**Sphingolipids in human skeletal muscle from non-cancer surgical patients**

Skeletal muscle biopsies were taken during abdominal surgery from patients without cancer, who served as controls in a study of pancreatic cancer cachexia. A targeted LC-MS/MS panel measured ceramides with different fatty acyl chain lengths along with the sphingoid bases sphingosine and sphinganine. Ceramides are built from a sphingoid base and a fatty acid and act as both membrane lipids and signalling molecules linked to insulin resistance and muscle atrophy.

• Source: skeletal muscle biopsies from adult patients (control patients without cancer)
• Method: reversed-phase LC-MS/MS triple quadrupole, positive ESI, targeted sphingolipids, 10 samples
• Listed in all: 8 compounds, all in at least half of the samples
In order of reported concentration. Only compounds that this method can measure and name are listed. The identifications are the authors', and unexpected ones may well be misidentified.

| molecule | seen in |
| --- | --- |
| Cer 18:1;O2/18:0 | 10/10 |
| Cer 18:1;O2/24:0 | 10/10 |
| Cer 18:1;O2/24:1 | 10/10 |
| Cer 18:1;O2/22:0 | 10/10 |
| Cer 18:1;O2/16:0 | 10/10 |
| Sphingosine | 8/10 |
| Cer 18:1;O2/20:0 | 9/10 |
| Sphinganine | 6/10 |

Ceramides with C18:0, C24:0 and C24:1 acyl chains account for most of the measured signal, while the free sphingoid bases sphingosine and sphinganine are minor.